# Arabidopsis thaliana At1g18610 (Galactose oxidase/kelch repeat superfamily protein)

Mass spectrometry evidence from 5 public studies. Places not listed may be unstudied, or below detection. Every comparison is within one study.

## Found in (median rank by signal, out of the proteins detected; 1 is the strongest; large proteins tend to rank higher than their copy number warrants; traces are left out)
- seed	#5000 of 7800 (1 study)

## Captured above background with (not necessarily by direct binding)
- anti-GFP pull-downs from nuclei-enriched extracts of leaves of transgenic Arabidopsis thaliana plants | TRB3-GFP pull-down vs EDS1-GFP background control | 3.1x (n=3)
- streptavidin pull-downs from 10-day-old Arabidopsis thaliana seedlings | ACINUSΔRSB-TurboID vs TurboID-YFP control | 3.1x (n=3)
- biotin-labelled streptavidin pull-downs from transgenic Arabidopsis thaliana seedlings expressing nuclear TurboID-YFP | histone H2B-TurboID pull-down vs nuclear TurboID-YFP control | 3x (n=3)
- GFP-trap pull-downs from nuclei of Arabidopsis thaliana shoot tissue | CHR4 pull-down vs YFP alone | 6.1x (n=3)